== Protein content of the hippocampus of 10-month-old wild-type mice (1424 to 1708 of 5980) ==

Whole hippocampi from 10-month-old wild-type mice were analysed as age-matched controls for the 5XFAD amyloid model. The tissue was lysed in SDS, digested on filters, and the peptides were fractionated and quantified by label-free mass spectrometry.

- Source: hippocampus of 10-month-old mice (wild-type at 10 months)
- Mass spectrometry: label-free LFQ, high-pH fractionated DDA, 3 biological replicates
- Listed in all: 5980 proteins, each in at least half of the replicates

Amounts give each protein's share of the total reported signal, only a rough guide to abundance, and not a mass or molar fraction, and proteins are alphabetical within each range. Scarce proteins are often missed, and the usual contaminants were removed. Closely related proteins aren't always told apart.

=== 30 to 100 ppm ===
- Abcb8
- Abce1
- Acaca
- Aco1
- Actr10
- Acyp1
- Adk
- Adsl
- Adss2
- Afdn
- Afg2a
- Aimp1
- Akr1b8
- Akr7a2
- Aldh4a1
- Anln
- Anxa11
- Apc
- Apmap
- Arfgef2
- Arhgap35
- Arhgef7
- Arl3
- Arrb1
- Asap1
- Asns
- Aspa
- Astn1
- Atp6v1g1
- Atxn10
- Bag6
- Bcr
- Birc6
- Braf
- Brsk2
- C1qc
- Cacnb1
- Camsap2
- Carmil2
- Cbr4
- Ccar2
- Ccdc85a
- Cdipt
- Cep170b
- Clasp1
- Clint1
- Clu
- Clvs1
- Cnn3
- Cnnm4
- Cnr1
- Col2a1
- Col4a1
- Col4a2
- Cops8
- Coro7
- Crnkl1
- Cspg5
- Cul4b
- Cyb5r1
- Cyp46a1
- Dbt
- Dctn3
- Dctn4
- Ddost
- Ddx17
- Dgkz
- Dip2a
- Dlgap2
- Dlgap4
- Dmd
- Dnajc11
- Dock9
- Dynlrb1
- Eef1b
- Efr3b
- Eftud2
- Eif3d
- Eif3e
- Eif3f
- Eif3l
- Elavl2
- Ensa
- Entpd2
- Ephx1
- Epn2
- Esyt2
- Etl4
- Exoc2
- Exoc7
- F5
- Fah
- Fbxo41
- Fdps
- Fermt2
- Fhl1
- Fkbp3
- Fry
- Ftl1
- Fubp1
- Gabarapl2
- Gak
- Gas7
- Gnl1
- Grk2
- Gstz1
- Gucy1b1
- Hapln2
- Hdgfl3
- Hdhd3
- Hectd4
- Hip1r
- Hnrnpab
- Hnrnpll
- Hook1
- Hpcal1
- Impact
- Ipo9
- Isyna1
- Itpa
- Kcnip3
- Kcnq2
- Khdrbs1
- Kif23
- Klc2
- Krt8
- Ktn1
- Lgals1
- Llgl1
- Lrrc47
- Lrrc57
- Lrrc59
- Lsm5
- Lynx1
- Map1s
- Map7d2
- Mat2a
- Mecr
- Mff
- Mical3
- Mlf2
- Mpp3
- Mtx2
- Myadm
- Myh11
- Myh14
- Nadk2
- Nampt
- Nap1l4
- Naxe
- Ndufa3
- Ndufv3
- Necab2
- Nedd4l
- Nfs1
- Ngef
- Nlgn2
- Nmt1
- Nomo1
- Nop56
- Nptxr
- Nt5c
- Oplah
- Osbpl1a
- Pacsin2
- Padi2
- Pde1b
- Pdk3
- Pgbd5
- Pgls
- Pgr
- Pin1
- Pip4k2c
- Pitpnm2
- Pitrm1
- Pld3
- Plpbp
- Plxnb1
- Pnp
- Ppa2
- Ppp1r21
- Ppp1r9a
- Ppt1
- Prepl
- Prickle2
- Prkar1a
- Prodh
- Prxl2b
- Psip1
- Psmb7
- Psmd5
- Pspc1
- Ptpn23
- Puf60
- Rab12
- Rab3b
- Rab3gap1
- Rab6b
- Rad23b
- Rap1gap2
- Rapgef4
- Rgs14
- Rhot1
- Rimbp2
- Rnf14
- Rnmt
- Rnpep
- Robo2
- Rpl21
- Rpl22
- Rpl24
- Rpl36
- Rplp1
- Rps27
- Ruvbl2
- Scamp3
- Scn2b
- Sec22b
- Selenbp1/Selenbp2
- Sema7a
- Serpinb1a
- Sf1
- Sf3b1
- Sh3bgrl3
- Shisa7
- Sik3
- Slc25a18
- Slc25a23
- Slc25a25
- Slc2a1
- Slc30a3
- Slk
- Smap1
- Smpd3
- Snx1
- Snx12
- Snx2
- Snx27
- Son
- Sorbs2
- Sort1
- Srgap2
- Srp72
- Srrm2
- Srsf1
- Srsf3
- Srsf7
- Stk39
- Stmn1
- Stoml2
- Strn
- Strn4
- Stum
- Stx7
- Sult4a1
- Syn3
- Tagln2
- Tbc1d10b
- Timm29
- Timm44
- Timm50
- Timm9
- Tmed10
- Tmem30a
- Tmem65
- Tollip
- Tomm34
- Tpr
- Twf1
- U2af2
- Uba2
- Ube2d3
- Ubxn6
- Uggt1
- Usp7
- Glutamine synthetase (V9GZG5)
- Vps26a
- Vps45
- Vps50
- Vps52
- Vta1
- Vwa5a
- Wasf3
- Wdfy1
- Wipf2